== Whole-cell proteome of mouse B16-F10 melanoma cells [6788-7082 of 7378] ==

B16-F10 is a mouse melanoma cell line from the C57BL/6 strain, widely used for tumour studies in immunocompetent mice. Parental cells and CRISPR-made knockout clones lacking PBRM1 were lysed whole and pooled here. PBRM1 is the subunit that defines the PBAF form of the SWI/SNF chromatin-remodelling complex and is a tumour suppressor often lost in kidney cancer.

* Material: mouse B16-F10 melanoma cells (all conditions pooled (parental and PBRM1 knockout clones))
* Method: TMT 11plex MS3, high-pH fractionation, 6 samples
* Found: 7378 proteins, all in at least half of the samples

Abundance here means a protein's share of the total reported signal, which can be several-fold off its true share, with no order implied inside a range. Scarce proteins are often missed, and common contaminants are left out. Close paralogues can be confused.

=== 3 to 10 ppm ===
Abca3 (Phospholipid-transporting ATPase ABCA3) [Q8R420]; Abhd14a (Protein ABHD14A) [Q922Q6]; Abracl (Costars family protein ABRACL) [Q4KML4]; Acaa1b (3-ketoacyl-CoA thiolase B, peroxisomal) [Q8VCH0]; Acot10 (Acyl-coenzyme A thioesterase 10, mitochondrial) [Q32MW3]; Acss1 (Acetyl-coenzyme A synthetase 2-like, mitochondrial) [Q99NB1]; Actbl2 (Beta-actin-like protein 2) [Q8BFZ3]; Actn3 (Alpha-actinin-3) [O88990]; Acvrl1 (Activin receptor type-1-like) [Q61288]; Adamts4 (A disintegrin and metalloproteinase with thrombospondin motifs 4) [Q8BNJ2]; Adarb1 (Double-stranded RNA-specific editase 1) [Q91ZS8]; Agfg2 (Arf-GAP domain and FG repeat-containing protein 2) [Q80WC7]; Aktip (AKT-interacting protein) [Q64362]; Angpt2 (Angiopoietin-2) [O35608]; Ap3m2 (AP-3 complex subunit mu-2) [Q8R2R9]; Ap5b1 (AP-5 complex subunit beta-1) [Q3TAP4]; Aph1a (Gamma-secretase subunit APH-1A) [Q8BVF7]; Arhgap27 (Rho GTPase-activating protein 27) [A2AB59]; Arhgap32 (Rho GTPase-activating protein 32) [Q811P8]; Armcx3 (Armadillo repeat-containing X-linked protein 3) [Q8BHS6]; Arrdc1 (Arrestin domain-containing protein 1) [Q99KN1]; Atrnl1 (Attractin-like protein 1) [Q6A051]; Atxn7l3 (Ataxin-7-like protein 3) [A2AWT3]; Azi2 (5-azacytidine-induced protein 2) [Q9QYP6]; B4galt5 (Beta-1,4-galactosyltransferase 5) [Q9JMK0].
B4gat1 (Beta-1,4-glucuronyltransferase 1) [Q8BWP8]; Bbs2 (BBSome complex member BBS2) [Q9CWF6]; Bbs4 (BBSome complex member BBS4) [Q8C1Z7]; Bcl7c (B-cell CLL/lymphoma 7 protein family member C) [O08664]; Birc2 (Baculoviral IAP repeat-containing protein 2) [Q62210]; Bmal1 (Basic helix-loop-helix ARNT-like protein 1) [Q9WTL8]; Borcs8 (BLOC-1-related complex subunit 8) [Q9D6Y4]; Brf2 (Transcription factor IIIB 50 kDa subunit) [Q3UAW9]; Bscl2 (Seipin) [Q9Z2E9]; C2cd2 (C2 domain-containing protein 2) [E9Q3C1]; C9orf72 (Guanine nucleotide exchange factor C9orf72 homolog) [Q6DFW0]; Ca13 (Carbonic anhydrase 13) [Q9D6N1]; Calb2 (Calretinin) [Q08331]; Camkk2 (Calcium/calmodulin-dependent protein kinase kinase 2) [Q8C078]; Camkmt (Calmodulin-lysine N-methyltransferase) [Q3U2J5]; Cav2 (Caveolin-2) [Q9WVC3]; Cbfa2t2 (Protein CBFA2T2) [O70374]; Ccdc126 (Coiled-coil domain-containing protein 126) [Q8BIS8]; Ccdc150 (Coiled-coil domain-containing protein 150) [Q8CDI7]; Ccnt2 (Cyclin-T2) [Q7TQK0]; Ccp110 (Centriolar coiled-coil protein of 110 kDa) [Q7TSH4]; Cct6b (T-complex protein 1 subunit zeta-2) [Q61390]; Cd63 (CD63 antigen) [P41731]; Cd99l2 (CD99 antigen-like protein 2) [Q8BIF0]; Cdca7 (Cell division cycle-associated protein 7) [Q9D0M2].
Cdk16 (Cyclin-dependent kinase 16) [Q04735]; Cdkal1 (Threonylcarbamoyladenosine tRNA methylthiotransferase) [Q91WE6]; Cdr2 (Cerebellar degeneration-related protein 2) [P97817]; Cenpi (Centromere protein I) [Q8K1K4]; Cenpt (Centromere protein T) [Q3TJM4]; Cenpu (Centromere protein U) [Q8C4M7]; Cep68 (Centrosomal protein of 68 kDa) [Q8C0D9]; Cep83 (Centrosomal protein of 83 kDa) [Q9D5R3]; Cfap410 (Cilia- and flagella-associated protein 410) [Q8C6G1]; Chmp1b2 (Charged multivesicular body protein 1B2) [Q9CQD4]; Clk4 (Dual specificity protein kinase CLK4) [O35493]; Cntrl (Centriolin) [A2AL36]; Coq2 (4-hydroxybenzoate polyprenyltransferase, mitochondrial) [Q66JT7]; Cp (Ceruloplasmin) [Q61147]; Crlf1 (Cytokine receptor-like factor 1) [Q9JM58]; Crybg3 (Beta/gamma crystallin domain-containing protein 3) [Q80W49]; Csnk1g1 (Casein kinase I isoform gamma-1) [Q8BTH8]; Dcaf15 (DDB1- and CUL4-associated factor 15) [Q6PFH3]; Dcbld1 (Discoidin, CUB and LCCL domain-containing protein 1) [Q9D4J3]; Ddit4 (DNA damage-inducible transcript 4 protein) [Q9D3F7]; Dennd1a (DENN domain-containing protein 1A) [Q8K382]; Dennd1b (DENN domain-containing protein 1B) [Q3U1T9]; Depdc5 (GATOR1 complex protein DEPDC5) [P61460]; Dhrs3 (Short-chain dehydrogenase/reductase 3) [O88876]; Dmwd (Dystrophia myotonica WD repeat-containing protein) [Q08274].
Dnaaf9 (Dynein axonemal assembly factor 9) [Q7TT23]; Dnajb5 (DnaJ homolog subfamily B member 5) [O89114]; Dnm1 (Dynamin-1) [P39053]; Donson (Protein downstream neighbor of Son) [Q9QXP4]; Dsp (Desmoplakin) [E9Q557]; Dtx2 (Probable E3 ubiquitin-protein ligase DTX2) [Q8R3P2]; Dusp22 (Dual specificity protein phosphatase 22) [Q99N11]; Eaf1 (ELL-associated factor 1) [Q9D4C5]; Edem1 (ER degradation-enhancing alpha-mannosidase-like protein 1) [Q925U4]; Endov (Endonuclease V) [Q8C9A2]; Eola1 (Protein EOLA1) [Q9D1F3]; Ext1 (Exostosin-1) [P97464]; Fahd2a (Oxaloacetate tautomerase Fahd2a, mitochondrial) [Q3TC72]; Fam168a (Protein FAM168A) [Q8BGZ2]; Fam193b (Protein FAM193B) [Q3U2K0]; Fam210a (Protein FAM210A) [Q8BGY7]; Fan1 (Fanconi-associated nuclease 1) [Q69ZT1]; Fancf (Fanconi anemia group F protein) [E9Q5Z5]; Fbxl14 (F-box/LRR-repeat protein 14) [Q8BID8]; Fbxl17 (F-box/LRR-repeat protein 17) [Q9QZN1]; Fbxl4 (F-box/LRR-repeat protein 4) [Q8BH70]; Fbxo21 (F-box only protein 21) [Q8VDH1]; Fbxo44 (F-box only protein 44) [Q8BK26]; Fdxacb1 (Ferredoxin-fold anticodon-binding domain-containing protein 1 homolog) [Q3UY23]; Ferry3 (FERRY endosomal RAB5 effector complex subunit 3) [Q91YN0].
Foxc1 (Forkhead box protein C1) [Q61572]; Fzd1 (Frizzled-1) [O70421]; Galns (N-acetylgalactosamine-6-sulfatase) [Q571E4]; Gan (Gigaxonin) [Q8CA72]; Ginm1 (Glycoprotein integral membrane protein 1) [Q91WR6]; Glt8d1 (Glycosyltransferase 8 domain-containing protein 1) [Q6NSU3]; Gpatch2 (G patch domain-containing protein 2) [Q7TQC7]; Gpn2 (GPN-loop GTPase 2) [Q8VEJ1]; Grk6 (G protein-coupled receptor kinase 6) [O70293]; Gsta4 (Glutathione S-transferase A4) [P24472]; Gstm7 (Glutathione S-transferase Mu 7) [Q80W21]; Gstp2 (Glutathione S-transferase P 2) [P46425]; Gtpbp3 (5-taurinomethyluridine-[tRNA] synthase subunit GTPB3, mitochondrial) [Q923K4]; H1-6 (Histone H1t) [Q07133]; H3c1 (Histone H3.1) [P68433]; Hacl1 (2-hydroxyacyl-CoA lyase 1) [Q9QXE0]; Hdhd3 (Haloacid dehalogenase-like hydrolase domain-containing protein 3) [Q9CYW4]; Hipk3 (Homeodomain-interacting protein kinase 3) [Q9ERH7]; Hpgds (Hematopoietic prostaglandin D synthase) [Q9JHF7]; Il10rb (Interleukin-10 receptor subunit beta) [Q61190]; Immp1l (Mitochondrial inner membrane protease subunit 1) [Q9CQU8]; Inpp4a (Inositol polyphosphate-4-phosphatase type I A) [Q9EPW0]; Itga2 (Integrin alpha-2) [Q62469]; Itga8 (Integrin alpha-8) [A2ARA8]; Jade2 (E3 ubiquitin-protein ligase Jade-2) [Q6ZQF7].
Jam2 (Junctional adhesion molecule B) [Q9JI59]; Josd2 (Josephin-2) [Q9CR30]; Kat2b (Histone acetyltransferase KAT2B) [Q9JHD1]; Kctd20 (BTB/POZ domain-containing protein KCTD20) [Q8CDD8]; Kctd9 (BTB/POZ domain-containing protein KCTD9) [Q80UN1]; Kdm5b (Lysine-specific demethylase 5B) [Q80Y84]; Kdm8 (Bifunctional peptidase and arginyl-hydroxylase JMJD5) [Q9CXT6]; Klc3 (Kinesin light chain 3) [Q91W40]; Klf13 (Krueppel-like factor 13) [Q9JJZ6]; Klhl21 (Kelch-like protein 21) [Q3U410]; Kmt2c (Histone-lysine N-methyltransferase 2C) [Q8BRH4]; Ksr1 (Kinase suppressor of Ras 1) [Q61097]; Lca5 (Lebercilin) [Q80ST9]; Lcmt2 (tRNA wybutosine-synthesizing protein 4) [Q8BYR1]; Limk1 (LIM domain kinase 1) [P53668]; Lonrf3 (LON peptidase N-terminal domain and RING finger protein 3) [Q9D4H7]; Lrriq1 (Leucine-rich repeat- and IQ domain-containing protein 1) [Q0P5X1]; Lsm5 (U6 snRNA-associated Sm-like protein LSm5) [P62322]; Mafk (Transcription factor MafK) [Q61827]; Malsu1 (Mitochondrial assembly of ribosomal large subunit protein 1) [Q9CWV0]; Malt1 (Mucosa-associated lymphoid tissue lymphoma translocation protein 1 homolog) [Q2TBA3]; Mboat7 (Membrane-bound acylglycerophosphatidylinositol O-acyltransferase MBOAT7) [Q8CHK3]; Mbtd1 (MBT domain-containing protein 1) [Q6P5G3]; Mcoln1 (Mucolipin-1) [Q99J21]; Mcub (Calcium uniporter regulatory subunit MCUb, mitochondrial) [Q810S1].
Mdfic (MyoD family inhibitor domain-containing protein) [Q8BX65]; Med26 (Mediator of RNA polymerase II transcription subunit 26) [Q7TN02]; Mef2a (Myocyte-specific enhancer factor 2A) [Q60929]; Megf8 (Multiple epidermal growth factor-like domains protein 8) [P60882]; Mfsd14b (Hippocampus abundant transcript-like protein 1) [Q8CIA9]; Mier2 (Mesoderm induction early response protein 2) [Q3U3N0]; Mllt10 (Protein AF-10) [O54826]; Mmadhc (Cobalamin trafficking protein CblD) [Q99LS1]; Mpnd (MPN domain-containing protein) [Q3TV65]; Mrfap1 (MORF4 family-associated protein 1) [Q9CQL7]; Mrm1 (rRNA methyltransferase 1, mitochondrial) [Q99J25]; Msi1 (RNA-binding protein Musashi homolog 1) [Q61474]; Msl2 (E3 ubiquitin-protein ligase MSL2) [Q69ZF8]; Mterf2 (Transcription termination factor 2, mitochondrial) [Q8BKY8]; Mtfmt (Methionyl-tRNA formyltransferase, mitochondrial) [Q9D799]; Mtfr1 (Mitochondrial fission regulator 1) [Q99MB2]; Mtfr2 (Mitochondrial fission regulator 2) [Q8VED8]; Mtm1 (Myotubularin) [Q9Z2C5]; Mtmr14 (Phosphatidylinositol-3,5-bisphosphate 3-phosphatase MTMR14) [Q8VEL2]; Mybl2 (Myb-related protein B) [P48972]; Nckipsd (NCK-interacting protein with SH3 domain) [Q9ESJ4]; Nebl (LIM zinc-binding domain-containing Nebulette) [Q9DC07]; Nek4 (Serine/threonine-protein kinase Nek4) [Q9Z1J2]; Nhsl1 (NHS-like protein 1) [Q8CAF4]; Ninl (Ninein-like protein) [Q6ZQ12].
Nprl2 (GATOR1 complex protein NPRL2) [Q9WUE4]; Nr2f6 (Nuclear receptor subfamily 2 group F member 6) [P43136]; Nr4a1 (Nuclear receptor subfamily 4 group A member 1) [P12813]; Nsd1 (Histone-lysine N-methyltransferase, H3 lysine-36 specific) [O88491]; Ntan1 (Protein N-terminal asparagine amidohydrolase) [Q64311]; Ntaq1 (Protein N-terminal glutamine amidohydrolase) [Q80WB5]; Osbpl5 (Oxysterol-binding protein-related protein 5) [Q9ER64]; Pars2 (Probable proline--tRNA ligase, mitochondrial) [Q8CFI5]; Pbx1 (Pre-B-cell leukemia transcription factor 1) [P41778]; Pcdhb14 (Protocadherin beta-14) [Q6PB90]; Pcgf2 (Polycomb group RING finger protein 2) [P23798]; Pcgf6 (Polycomb group RING finger protein 6) [Q99NA9]; Pdcd7 (Programmed cell death protein 7) [Q9WTY1]; Pigb (GPI alpha-1,2-mannosyltransferase 3) [Q9JJQ0]; Pja2 (E3 ubiquitin-protein ligase Praja-2) [Q80U04]; Pknox1 (Homeobox protein PKNOX1) [O70477]; Plpp6 (Polyisoprenoid diphosphate/phosphate phosphohydrolase PLPP6) [Q9D4F2]; Polh (DNA polymerase eta) [Q9JJN0]; Ppm1d (Protein phosphatase 1D) [Q9QZ67]; Ppp1r13b (Apoptosis-stimulating of p53 protein 1) [Q62415]; Prelid3b (PRELI domain containing protein 3B) [Q9CYY7]; Prkd2 (Serine/threonine-protein kinase D2) [Q8BZ03]; Proser3 (Proline and serine-rich protein 3) [Q7TSA6]; Prr3 (Proline-rich protein 3) [Q811B5]; Ptp4a2 (Protein tyrosine phosphatase type IVA 2) [O70274].
Pxk (PX domain-containing protein kinase-like protein) [Q8BX57]; Qpctl (Glutaminyl-peptide cyclotransferase-like protein) [Q8BH73]; Rab40c (Ras-related protein Rab-40C) [Q8VHQ4]; Rad51b (DNA repair protein RAD51 homolog 2) [O35719]; Rala (Ras-related protein Ral-A) [P63321]; Rangrf (Ran guanine nucleotide release factor) [Q9JIB0]; Rbbp8 (DNA endonuclease RBBP8) [Q80YR6]; Rbm12b1 (RNA-binding protein 12B-A) [Q80YR9]; Rbm48 (RNA-binding protein 48) [Q8K2X2]; Rcor2 (REST corepressor 2) [Q8C796]; Rcor3 (REST corepressor 3) [Q6PGA0]; Rev1 (DNA repair protein REV1) [Q920Q2]; Rft1 (Man(5)GlcNAc(2)-PP-dolichol translocation protein RFT1) [Q8C3B8]; Rgcc (Regulator of cell cycle RGCC) [Q9DBX1]; Rhod (Rho-related GTP-binding protein RhoD) [P97348]; Rhoj (Rho-related GTP-binding protein RhoJ) [Q9ER71]; Rnf13 (E3 ubiquitin-protein ligase RNF13) [O54965]; Rusc2 (AP-4 complex accessory subunit RUSC2) [Q80U22]; Rwdd3 (RWD domain-containing protein 3) [Q8VIL2]; Rxylt1 (Ribitol-5-phosphate xylosyltransferase 1) [Q8VDX6]; Sall2 (Sal-like protein 2) [Q9QX96]; Samd1 (Sterile alpha motif domain-containing protein 1) [D3YXK1]; Saysd1 (SAYSvFN domain-containing protein 1) [Q8K190]; Sdc2 (Syndecan-2) [P43407]; Sdk1 (Protein sidekick-1) [Q3UH53].
Senp2 (Sentrin-specific protease 2) [Q91ZX6]; Serpinb1a (Leukocyte elastase inhibitor A) [Q9D154]; Serpinb8 (Serpin B8) [O08800]; Setmar (Histone-lysine N-methyltransferase SETMAR) [Q80UJ9]; Sh3bp2 (SH3 domain-binding protein 2) [Q06649]; Sharpin (Sharpin) [Q91WA6]; Shroom4 (Protein Shroom4) [Q1W617]; Siah1a (E3 ubiquitin-protein ligase SIAH1A) [P61092]; Sirt3 (NAD-dependent protein deacetylase sirtuin-3) [Q8R104]; Ski (Ski oncogene) [Q60698]; Slc25a35 (Solute carrier family 25 member 35) [Q5SWT3]; Slc25a44 (Solute carrier family 25 member 44) [Q8BGF9]; Slc27a6 (Long-chain fatty acid transport protein 6) [E9Q9W4]; Slc39a1 (Zinc transporter ZIP1) [Q9QZ03]; Slc66a2 (Solute carrier family 66 member 2) [Q80XM9]; Snapc2 (snRNA-activating protein complex subunit 2) [Q91XA5]; Snx21 (Sorting nexin-21) [Q3UR97]; Ssbp3 (Single-stranded DNA-binding protein 3) [Q9D032]; Ssr2 (Translocon-associated protein subunit beta) [Q9CPW5]; Styx (Serine/threonine/tyrosine-interacting protein) [Q60969]; Suv39h2 (Histone-lysine N-methyltransferase SUV39H2) [Q9EQQ0]; Syngr1 (Synaptogyrin-1) [O55100]; Tab3 (TGF-beta-activated kinase 1 and MAP3K7-binding protein 3) [Q571K4]; Talpid3 (Protein TALPID3) [E9PV87]; Tbc1d20 (TBC1 domain family member 20) [Q9D9I4].
Terf1 (Telomeric repeat-binding factor 1) [P70371]; Tgfb2 (Transforming growth factor beta-2 proprotein) [P27090]; Tgfbr2 (TGF-beta receptor type-2) [Q62312]; Tlcd4 (TLC domain-containing protein 4) [Q8CGF5]; Tmcc2 (Transmembrane and coiled-coil domains protein 2) [Q80W04]; Tmem104 (Transmembrane protein 104) [Q3TB48]; Tmem128 (Transmembrane protein 128) [Q9CZB9]; Tnk2 (Activated CDC42 kinase 1) [O54967]; Tor3a (Torsin-3A) [Q9ER38]; Tpcn1 (Two pore calcium channel protein 1) [Q9EQJ0]; Tpcn2 (Two pore channel protein 2) [Q8BWC0]; Tprg1l (Tumor protein p63-regulated gene 1-like protein) [Q9DBS2]; Trappc6a (Trafficking protein particle complex subunit 6A) [Q78XR0]; Trim37 (E3 ubiquitin-protein ligase TRIM37) [Q6PCX9]; Trmt13 (tRNA:m(4)X modification enzyme TRM13 homolog) [Q8BYH3]; Trmt44 (Probable tRNA (uracil-O(2)-)-methyltransferase) [Q9D2Q2]; Ttn (Titin) [A2ASS6]; Tubal3 (Tubulin alpha chain-like 3) [Q3UX10]; Ubb (Polyubiquitin-B) [P0CG49]; Ubl3 (Ubiquitin-like protein 3) [Q9Z2M6]; Usp37 (Ubiquitin carboxyl-terminal hydrolase 37) [Q8C0R0]; Uvssa (UV-stimulated scaffold protein A) [Q9D479]; Vps9d1 (VPS9 domain-containing protein 1) [Q8C190]; Wdcp (WD repeat and coiled-coil-containing protein) [Q6NV72]; Wdtc1 (WD and tetratricopeptide repeats protein 1) [Q80ZK9].
Wipf3 (WAS/WASL-interacting protein family member 3) [P0C7L0]; Wrn (Bifunctional 3'-5' exonuclease/ATP-dependent helicase WRN) [O09053]; Xiap (E3 ubiquitin-protein ligase XIAP) [Q60989]; Xpr1 (Solute carrier family 53 member 1) [Q9Z0U0]; Ybey (Endoribonuclease YbeY) [Q8CAV0]; Zbtb41 (Zinc finger and BTB domain-containing protein 41) [Q811F1]; Zfand5 (AN1-type zinc finger protein 5) [O88878]; Zfp36 (mRNA decay activator protein ZFP36) [P22893]; Zfp37 (Zinc finger protein 37) [P17141]; Zfp646 (Zinc finger protein 646) [Q6NV66]; Zmat5 (Zinc finger matrin-type protein 5) [Q9CQR5]; Znf12 (Zinc finger protein 12) [Q7TSI0]; Znf385a (Zinc finger protein 385A) [Q8VD12]; Znf618 (Zinc finger protein 618) [Q80YY7]; Znf768 (Zinc finger protein 768) [Q8R0T2]; Zrsr2 (U2 small nuclear ribonucleoprotein auxiliary factor 35 kDa subunit-related protein 2) [Q62377].

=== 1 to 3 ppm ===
Adam23 (Disintegrin and metalloproteinase domain-containing protein 23) [Q9R1V7]; Ago1 (Protein argonaute-1) [Q8CJG1]; Nudt17 (m7GpppN-mRNA hydrolase NUDT17) [Q9CWD3]; Rpain (RPA-interacting protein) [Q9CWY9].